# Labeo rohita ROHU_014466 – Transforming growth factor-beta-induced protein ig-h3

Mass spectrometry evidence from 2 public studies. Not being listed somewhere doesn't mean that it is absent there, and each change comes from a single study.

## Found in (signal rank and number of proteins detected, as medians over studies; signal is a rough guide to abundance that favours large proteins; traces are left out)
  intestine	no. 81 of 2000 (1 study)
  kidney (Labeo rohita with Edwardsiella tarda)	no. 180 of 660 (1 study)
  kidney	no. 420 of 820 (1 study)